Title: Enterococcus faecalis pfkA (ATP-dependent 6-phosphofructokinase) [Q836R3]

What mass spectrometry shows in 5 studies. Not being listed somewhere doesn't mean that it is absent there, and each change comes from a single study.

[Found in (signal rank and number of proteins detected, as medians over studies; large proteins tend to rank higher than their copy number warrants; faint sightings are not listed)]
- cultured cells [no. 88 of 1700 (3 studies, 69 to 580)]
- biofilm (Proteus mirabilis with Enterococcus faecalis) [no. 180 of 5000 (1 study)]

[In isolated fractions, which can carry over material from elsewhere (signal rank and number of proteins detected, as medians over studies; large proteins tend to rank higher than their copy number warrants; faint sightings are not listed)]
- cultured cells, soluble fraction [no. 69 of 1500 (1 study)]